Tprg1l (Tumor protein p63-regulated gene 1-like protein), Rattus norvegicus

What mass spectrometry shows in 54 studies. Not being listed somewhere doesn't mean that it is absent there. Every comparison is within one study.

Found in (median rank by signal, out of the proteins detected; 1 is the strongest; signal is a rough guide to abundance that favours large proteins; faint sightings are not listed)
  medial amygdala [no. 870 of 4500 (1 study)]
  lateral septum [no. 800 of 3800 (1 study)]
  spinal cord [no. 1100 of 5500 (4 studies, 790 to 2400)]
  cerebral cortex [no. 1100 of 3900 (1 study)]
  neocortex [no. 1000 of 3300 (1 study)]
  hippocampus [no. 1400 of 4400 (9 studies, middle half 1200 to 1700)]
  nucleus accumbens [no. 1600 of 5900 (2 studies, 780 to 2500)]
  brain [no. 1200 of 3200 (9 studies, middle half 1100 to 1500)]
  bone marrow mesenchymal stromal cells [no. 1900 of 7300 (1 study)]
  visual cortex [no. 1000 of 1900 (1 study)]
  frontal cortex [no. 1800 of 5800 (2 studies, 1500 to 2100)]
  medial prefrontal cortex [no. 1800 of 4500 (1 study)]
  PC12 cells [no. 1600 of 2700 (2 studies, 870 to 2300)]
  trigeminal ganglion [no. 2400 of 4800 (1 study)]
  cardiomyocytes [no. 2700 of 5500 (1 study)]
  liver [no. 2800 of 5600 (2 studies, 2300 to 3200)]
  left atrium [no. 2800 of 5600 (1 study)]
  right atrium [no. 2900 of 5700 (1 study)]
  heart [no. 2600 of 4500 (6 studies, 2000 to 4200)]
  left ventricle [no. 2900 of 5400 (1 study)]
  neurointermediate lobe of pituitary [no. 3400 of 7400 (2 studies, 3200 to 3700)]
  right ventricle [no. 3100 of 5300 (1 study)]
  cerebellum molecular layer [no. 3100 of 5100 (1 study)]
  cortical neurons [no. 3000 of 4700 (1 study)]
  cultured neuronal cells [no. 3600 of 6300 (1 study)]
  cerebellar white matter [no. 3300 of 4900 (1 study)]
  NR8383 cells [no. 3700 of 6000 (1 study)]
  kidney tubules [no. 3900 of 5900 (1 study)]
  glomerulus [no. 4100 of 6200 (1 study)]
  INS-1E cells [no. 5700 of 10000 (1 study)]
  kidney [no. 5000 of 7600 (2 studies, 4900 to 5100)]

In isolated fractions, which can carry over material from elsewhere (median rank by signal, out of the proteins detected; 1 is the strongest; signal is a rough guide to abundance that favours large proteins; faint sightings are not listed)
  brain, synaptic vesicles [no. 90 of 2300 (2 studies, 47 to 130)]
  frontal cortex, synaptosomes [no. 1900 of 6700 (1 study)]

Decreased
  thapsigargin 200 nM (24 h) vs untreated [rat INS-1E insulinoma cells]: 1.8-fold (n=2)
  7-day myotubes vs undifferentiated myoblasts [membrane-enriched fraction of rat L6 myoblast cell line differentiated into myotubes]: 1.4-fold (n=3)

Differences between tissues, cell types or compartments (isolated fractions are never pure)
  synaptic vesicle fraction vs synaptosome fraction [Rattus norvegicus brain]: 16-fold higher (n=3)
  brain vs liver [Rattus norvegicus]: quantified only in brain (n=3)